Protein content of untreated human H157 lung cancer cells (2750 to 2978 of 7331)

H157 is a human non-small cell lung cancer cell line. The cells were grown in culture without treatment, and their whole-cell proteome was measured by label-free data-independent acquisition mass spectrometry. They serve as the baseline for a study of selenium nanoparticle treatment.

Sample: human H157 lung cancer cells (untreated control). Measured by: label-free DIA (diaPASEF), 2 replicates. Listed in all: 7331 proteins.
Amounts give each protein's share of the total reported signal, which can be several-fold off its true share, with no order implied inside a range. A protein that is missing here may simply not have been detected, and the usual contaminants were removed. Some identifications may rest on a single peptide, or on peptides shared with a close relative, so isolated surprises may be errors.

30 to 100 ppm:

| gene | accession | protein name |
| --- | --- | --- |
| AACS | Q86V21 | Acetoacetyl-CoA synthetase |
| ABTB3 | A6QL63 | Ankyrin repeat- and BTB/POZ domain-containing protein 3 |
| ACOX1 | Q15067 | Peroxisomal acyl-coenzyme A oxidase 1 |
| ACP2 | P11117 | Lysosomal acid phosphatase |
| ACTR10 | Q9NZ32 | Actin-related protein 10 |
| ADD2 | P35612 | Beta-adducin |
| AKAP10 | O43572 | A-kinase anchor protein 10, mitochondrial |
| ALDH16A1 | Q8IZ83 | Aldehyde dehydrogenase family 16 member A1 |
| ALG5 | Q9Y673 | Dolichyl-phosphate beta-glucosyltransferase |
| AMPD2 | Q01433 | AMP deaminase 2 |
| ANKLE2 | Q86XL3 | Ankyrin repeat and LEM domain-containing protein 2 |
| AP1G2 | O75843 | AP-1 complex subunit gamma-like 2 |
| AP1S3 | Q96PC3 | AP-1 complex subunit sigma-3 |
| APLP2 | Q06481 | Amyloid beta precursor like protein 2 |
| APPL1 | Q9UKG1 | DCC-interacting protein 13-alpha |
| ATL2 | Q8NHH9 | Atlastin-2 |
| ATPAF2 | Q8N5M1 | ATP synthase mitochondrial F1 complex assembly factor 2 |
| AUP1 | Q9Y679 | Lipid droplet-regulating VLDL assembly factor AUP1 |
| B2M | P61769 | Beta-2-microglobulin |
| BABAM2 | Q9NXR7 | BRISC and BRCA1-A complex member 2 |
| BAK1 | Q16611 | Bcl-2 homologous antagonist/killer |
| BCAR1 | P56945 | Breast cancer anti-estrogen resistance protein 1 |
| BCAS2 | O75934 | Pre-mRNA-splicing factor SPF27 |
| BMS1 | Q14692 | Ribosome biogenesis protein BMS1 homolog |
| BNIP1 | Q12981 | Vesicle transport protein SEC20 |
| BOLA1 | Q9Y3E2 | BolA-like protein 1 |
| C19orf12 | Q9NSK7 | Protein C19orf12 |
| CANT1 | Q8WVQ1 | Soluble calcium-activated nucleotidase 1 |
| CASK | O14936 | Peripheral plasma membrane protein CASK |
| CCDC12 | Q8WUD4 | Coiled-coil domain-containing protein 12 |
| CCDC9 | Q9Y3X0 | Coiled-coil domain-containing protein 9 |
| CCDC93 | Q567U6 | Coiled-coil domain-containing protein 93 |
| CCZ1B | P86790 | Vacuolar fusion protein CCZ1 homolog B |
| CDC73 | Q6P1J9 | Parafibromin |
| CDK12 | Q9NYV4 | Cyclin-dependent kinase 12 |
| CEP41 | Q9BYV8 | Centrosomal protein of 41 kDa |
| CHERP | Q8IWX8 | Calcium homeostasis endoplasmic reticulum protein |
| CHMP5 | Q9NZZ3 | Charged multivesicular body protein 5 |
| CIAO2B | Q9Y3D0 | Cytosolic iron-sulfur assembly component 2B |
| CLASP1 | Q7Z460 | CLIP-associating protein 1 |
| CLCN7 | P51798 | H(+)/Cl(-) exchange transporter 7 |
| CLDND1 | Q9NY35 | Claudin domain-containing protein 1 |
| CLNS1A | P54105 | Methylosome subunit pICln |
| CMC2 | Q9NRP2 | COX assembly mitochondrial protein 2 homolog |
| COMMD3 | Q9UBI1 | COMM domain-containing protein 3 |
| COMMD7 | Q86VX2 | COMM domain-containing protein 7 |
| COQ6 | Q9Y2Z9 | Ubiquinone biosynthesis monooxygenase COQ6, mitochondrial |
| CPSF2 | Q9P2I0 | Cleavage and polyadenylation specificity factor subunit 2 |
| CREG1 | O75629 | Protein CREG1 |
| CSNK2A2 | P19784 | Casein kinase II subunit alpha' |
| CTNNB1 | P35222 | Catenin beta-1 |
| CUL4A | Q13619 | Cullin-4A |
| CYBRD1 | Q53TN4 | Plasma membrane ascorbate-dependent reductase CYBRD1 |
| CYP4F11 | Q9HBI6 | Cytochrome P450 4F11 |
| DDX50 | Q9BQ39 | ATP-dependent RNA helicase DDX50 |
| DDX55 | Q8NHQ9 | ATP-dependent RNA helicase DDX55 |
| DNAAF10 | Q96MX6 | Dynein axonemal assembly factor 10 |
| DNAJB4 | Q9UDY4 | DnaJ homolog subfamily B member 4 |
| DNAJC10 | Q8IXB1 | DnaJ homolog subfamily C member 10 |
| DNLZ | Q5SXM8 | DNL-type zinc finger protein |
| DOCK5 | Q9H7D0 | Dedicator of cytokinesis protein 5 |
| EEA1 | Q15075 | Early endosome antigen 1 |
| ERC1 | Q8IUD2 | ELKS/Rab6-interacting/CAST family member 1 |
| ESF1 | Q9H501 | ESF1 homolog |
| EXOC2 | Q96KP1 | Exocyst complex component 2 |
| EXOC6 | Q8TAG9 | Exocyst complex component 6 |
| EXOC6B | Q9Y2D4 | Exocyst complex component 6B |
| FAM90A1 | Q86YD7 | Protein FAM90A1 |
| FHL1 | Q13642 | Four and a half LIM domains protein 1 |
| FHOD1 | Q9Y613 | FH1/FH2 domain-containing protein 1 |
| FLYWCH2 | Q96CP2 | FLYWCH family member 2 |
| FMNL2 | Q96PY5 | Formin-like protein 2 |
| GALK2 | Q01415 | N-acetylgalactosamine kinase |
| GEMIN4 | P57678 | Gem-associated protein 4 |
| GLRX5 | Q86SX6 | Glutaredoxin-related protein 5, mitochondrial |
| GLT8D1 | Q68CQ7 | Glycosyltransferase 8 domain-containing protein 1 |
| GLUL | P15104 | Glutamine synthetase |
| GNAQ | P50148 | Guanine nucleotide-binding protein G(q) subunit alpha |
| GNPAT | O15228 | Dihydroxyacetone phosphate acyltransferase |
| GOSR1 | O95249 | Golgi SNAP receptor complex member 1 |
| GTF3C4 | Q9UKN8 | General transcription factor 3C polypeptide 4 |
| GTF3C5 | Q9Y5Q8 | General transcription factor 3C polypeptide 5 |
| GYS1 | P13807 | Glycogen [starch] synthase, muscle |
| HCCS | P53701 | Holocytochrome c-type synthase |
| HDDC3 | Q8N4P3 | Guanosine-3',5'-bis(diphosphate) 3'-pyrophosphohydrolase MESH1 |
| HEATR3 | Q7Z4Q2 | HEAT repeat-containing protein 3 |
| HMBS | P08397 | Porphobilinogen deaminase |
| IVD | P26440 | Isovaleryl-CoA dehydrogenase, mitochondrial |
| KCNAB2 | Q13303 | Voltage-gated potassium channel subunit beta-2 |
| KGD4 | P82909 | Alpha-ketoglutarate dehydrogenase component 4 |
| LAMC1 | P11047 | Laminin subunit gamma-1 |
| LARS2 | Q15031 | Leucine--tRNA ligase, mitochondrial |
| LEMD2 | Q8NC56 | LEM domain-containing protein 2 |
| LGALS8 | O00214 | Galectin-8 |
| LIPA | P38571 | Lysosomal acid lipase/cholesteryl ester hydrolase |
| LPCAT3 | Q6P1A2 | Lysophospholipid acyltransferase 5 |
| LRP10 | Q7Z4F1 | Low-density lipoprotein receptor-related protein 10 |
| LRRC20 | Q8TCA0 | Leucine-rich repeat-containing protein 20 |
| LSM14A | Q8ND56 | Protein LSM14 homolog A |
| LYRM4 | Q9HD34 | LYR motif-containing protein 4 |
| MAP2K3 | P46734 | Dual specificity mitogen-activated protein kinase kinase 3 |
| MAP2K4 | P45985 | Dual specificity mitogen-activated protein kinase kinase 4 |
| MARK2 | Q7KZI7 | Serine/threonine-protein kinase MARK2 |
| MEAK7 | Q6P9B6 | MTOR-associated protein MEAK7 |
| METTL13 | Q8N6R0 | eEF1A lysine and N-terminal methyltransferase |
| MFF | Q9GZY8 | Mitochondrial fission factor |
| MFGE8 | Q08431 | Lactadherin |
| MORF4L1 | Q9UBU8 | Mortality factor 4-like protein 1 |
| MPI | P34949 | Mannose-6-phosphate isomerase |
| MRPL2 | Q5T653 | Large ribosomal subunit protein uL2m |
| MRPL35 | Q9NZE8 | Large ribosomal subunit protein bL35m |
| MRPL47 | Q9HD33 | Large ribosomal subunit protein uL29m |
| MRPL48 | Q96GC5 | Large ribosomal subunit protein mL48 |
| MRPL55 | Q7Z7F7 | Large ribosomal subunit protein mL55 |
| MSRB2 | Q9Y3D2 | Methionine-R-sulfoxide reductase B2, mitochondrial |
| MTUS1 | Q9ULD2 | Microtubule-associated tumor suppressor 1 |
| NAA35 | Q5VZE5 | N-alpha-acetyltransferase 35, NatC auxiliary subunit |
| NADK2 | Q4G0N4 | NAD kinase 2, mitochondrial |
| NAPG | Q99747 | Gamma-soluble NSF attachment protein |
| NCAPG | Q9BPX3 | Condensin complex subunit 3 |
| NCAPH | Q15003 | Condensin complex subunit 2 |
| NCS1 | P62166 | Neuronal calcium sensor 1 |
| NDRG1 | Q92597 | Protein NDRG1 |
| NIF3L1 | Q9GZT8 | NIF3-like protein 1 |
| NOL6 | Q9H6R4 | Nucleolar protein 6 |
| NOP16 | Q9Y3C1 | Nucleolar protein 16 |
| NOP9 | Q86U38 | Nucleolar protein 9 |
| NT5DC1 | Q5TFE4 | 5'-nucleotidase domain-containing protein 1 |
| NUDT4 | Q9NZJ9 | Diphosphoinositol polyphosphate phosphohydrolase 2 |
| NUFIP2 | Q7Z417 | FMR1-interacting protein NUFIP2 |
| NXF1 | Q9UBU9 | Nuclear RNA export factor 1 |
| OCRL | Q01968 | Inositol polyphosphate 5-phosphatase OCRL |
| PAF1 | Q8N7H5 | RNA polymerase II-associated factor 1 homolog |
| PAM16 | Q9Y3D7 | Mitochondrial import inner membrane translocase subunit TIM16 |
| PAQR5 | Q9NXK6 | Membrane progestin receptor gamma |
| PCBD2 | Q9H0N5 | Pterin-4-alpha-carbinolamine dehydratase 2 |
| PDCD4 | Q53EL6 | Programmed cell death protein 4 |
| PDIA5 | Q14554 | Protein disulfide-isomerase A5 |
| PEA15 | Q15121 | Astrocytic phosphoprotein PEA-15 |
| PFKFB3 | Q16875 | 6-phosphofructo-2-kinase/fructose-2,6-bisphosphatase 3 |
| PHC2 | Q8IXK0 | Polyhomeotic-like protein 2 |
| PICALM | Q13492 | Phosphatidylinositol-binding clathrin assembly protein |
| PIGK | Q92643 | GPI-anchor transamidase |
| PIN4 | Q9Y237 | Peptidyl-prolyl cis-trans isomerase NIMA-interacting 4 |
| PIP4K2C | Q8TBX8 | Phosphatidylinositol 5-phosphate 4-kinase type-2 gamma |
| PKN2 | Q16513 | Serine/threonine-protein kinase N2 |
| PLGRKT | Q9HBL7 | Plasminogen receptor (KT) |
| PLPP2 | O43688 | Phospholipid phosphatase 2 |
| PLXNB2 | O15031 | Plexin-B2 |
| POLR1D | P0DPB6 | DNA-directed RNA polymerases I and III subunit RPAC2 |
| POLR1E | Q9GZS1 | DNA-directed RNA polymerase I subunit RPA49 |
| POLR2A | P24928 | DNA-directed RNA polymerase II subunit RPB1 |
| POLR2J | P52435 | DNA-directed RNA polymerase II subunit RPB11-a |
| POLR2L | P62875 | DNA-directed RNA polymerases I, II, and III subunit RPABC5 |
| POLRMT | O00411 | DNA-directed RNA polymerase, mitochondrial |
| PON3 | Q15166 | Serum paraoxonase/lactonase 3 |
| PPP4R3A | Q6IN85 | Serine/threonine-protein phosphatase 4 regulatory subunit 3A |
| PRRC2C | Q9Y520 | Protein PRRC2C |
| PRTFDC1 | Q9NRG1 | Phosphoribosyltransferase domain-containing protein 1 |
| PTPN23 | Q9H3S7 | Tyrosine-protein phosphatase non-receptor type 23 |
| PVR | P15151 | Poliovirus receptor |
| RAB3A | P20336 | Ras-related protein Rab-3A |
| RAB3GAP1 | Q15042 | Rab3 GTPase-activating protein catalytic subunit |
| RALA | P11233 | Ras-related protein Ral-A |
| RASA1 | P20936 | Ras GTPase-activating protein 1 |
| RBM12B | Q8IXT5 | RNA-binding protein 12B |
| RBM22 | Q9NW64 | Pre-mRNA-splicing factor RBM22 |
| RBM34 | P42696 | RNA-binding protein 34 |
| RFC2 | P35250 | Replication factor C subunit 2 |
| RFC4 | P35249 | Replication factor C subunit 4 |
| RNF170 | Q96K19 | E3 ubiquitin-protein ligase RNF170 |
| RPAP3 | Q9H6T3 | RNA polymerase II-associated protein 3 |
| RPS15 | P62841 | Small ribosomal subunit protein uS19 |
| RRP1B | Q14684 | Ribosomal RNA processing protein 1 homolog B |
| RRP7A | Q9Y3A4 | Ribosomal RNA-processing protein 7 homolog A |
| RTF1 | Q92541 | RNA polymerase-associated protein RTF1 homolog |
| RUFY1 | Q96T51 | RUN and FYVE domain-containing protein 1 |
| RUFY2 | Q8WXA3 | RUN and FYVE domain-containing protein 2 |
| SACM1L | Q9NTJ5 | Phosphatidylinositol-3-phosphatase SAC1 |
| SAFB | Q15424 | Scaffold attachment factor B1 |
| SCYL2 | Q6P3W7 | SCY1-like protein 2 |
| SEC62 | Q99442 | Translocation protein SEC62 |
| SEH1L | Q96EE3 | Nucleoporin SEH1 |
| SEPTIN8 | Q92599 | Septin-8 |
| SETD7 | Q8WTS6 | Histone-lysine N-methyltransferase SETD7 |
| SGTB | Q96EQ0 | Small glutamine-rich tetratricopeptide repeat-containing protein beta |
| SLC26A2 | P50443 | Sulfate transporter |
| SLC33A1 | O00400 | Acetyl-coenzyme A transporter 1 |
| SLC4A1AP | Q9BWU0 | Kanadaptin |
| SMARCE1 | Q969G3 | SWI/SNF-related matrix-associated actin-dependent regulator of chromatin subfamily E member 1 |
| SMC3 | Q9UQE7 | Structural maintenance of chromosomes protein 3 |
| SMURF1 | Q9HCE7 | E3 ubiquitin-protein ligase SMURF1 |
| SNCG | O76070 | Gamma-synuclein |
| SNRPC | P09234 | U1 small nuclear ribonucleoprotein C |
| SOAT1 | P35610 | Sterol O-acyltransferase 1 |
| SORBS3 | O60504 | Vinexin |
| SRRM1 | Q8IYB3 | Serine/arginine repetitive matrix protein 1 |
| SYMPK | Q92797 | Symplekin |
| TBC1D17 | Q9HA65 | TBC1 domain family member 17 |
| TDP2 | O95551 | Tyrosyl-DNA phosphodiesterase 2 |
| THOC6 | Q86W42 | THO complex subunit 6 |
| THYN1 | Q9P016 | Thymocyte nuclear protein 1 |
| TIMM10B | Q9Y5J6 | Mitochondrial import inner membrane translocase subunit Tim10 B |
| TIMM21 | Q9BVV7 | Mitochondrial import inner membrane translocase subunit Tim21 |
| TK2 | O00142 | Thymidine kinase 2, mitochondrial |
| TLCD4 | Q96MV1 | TLC domain-containing protein 4 |
| TMED2 | Q15363 | Transmembrane emp24 domain-containing protein 2 |
| TMEM192 | Q8IY95 | Transmembrane protein 192 |
| TMEM35B | Q8NCS4 | Transmembrane protein 35B |
| TOP2A | P11388 | DNA topoisomerase 2-alpha |
| TP53BP1 | Q12888 | TP53-binding protein 1 |
| TPD52L1 | Q16890 | Tumor protein D53 |
| TPRKB | Q9Y3C4 | EKC/KEOPS complex subunit TPRKB |
| TRMT1L | Q7Z2T5 | tRNA (guanine(27)-N(2))-dimethyltransferase |
| TSPAN15 | O95858 | Tetraspanin-15 |
| TXNDC9 | O14530 | Thioredoxin domain-containing protein 9 |
| UBAP1 | Q9NZ09 | Ubiquitin-associated protein 1 |
| UBE2Q1 | Q7Z7E8 | Ubiquitin-conjugating enzyme E2 Q1 |
| UBXN4 | Q92575 | UBX domain-containing protein 4 |
| UQCR11 | O14957 | Cytochrome b-c1 complex subunit 10 |
| URB1 | O60287 | Nucleolar pre-ribosomal-associated protein 1 |
| USP11 | P51784 | Ubiquitin carboxyl-terminal hydrolase 11 |
| VPS45 | Q9NRW7 | Vacuolar protein sorting-associated protein 45 |
| WDFY1 | Q8IWB7 | WD repeat and FYVE domain-containing protein 1 |
| WDR11 | Q9BZH6 | WD repeat-containing protein 11 |
| WDR55 | Q9H6Y2 | WD repeat-containing protein 55 |
| WDR74 | Q6RFH5 | WD repeat-containing protein 74 |
| WNK1 | Q9H4A3 | Serine/threonine-protein kinase WNK1 |
| ZNF512 | Q96ME7 | Zinc finger protein 512 |